Stx5a Syntaxin-5, Mus musculus

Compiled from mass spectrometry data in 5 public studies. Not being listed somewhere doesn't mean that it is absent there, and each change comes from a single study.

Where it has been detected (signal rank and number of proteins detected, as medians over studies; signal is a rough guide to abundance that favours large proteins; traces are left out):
* Hepa 1-6 cells; no. 990 of 4500 (1 study)
* NIH-3T3 cells; no. 2700 of 6800 (1 study)
* Th2 cells; no. 4900 of 7100 (1 study)

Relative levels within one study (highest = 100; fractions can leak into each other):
* liver 100, kidney 56, brain 51

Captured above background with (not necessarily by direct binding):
* streptavidin pull-downs of V5-FZD4-BioID from mouse bEnd.3 brain endothelial cells vs streptavidin pull-downs of GFP-BioID from mouse bEnd.3 brain endothelial cells | FZD4-BioID pull-down vs GFP-BioID pull-down | 3.4× (n=2)

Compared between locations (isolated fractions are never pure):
* Mus musculus | liver vs brain | 2× higher (n=2)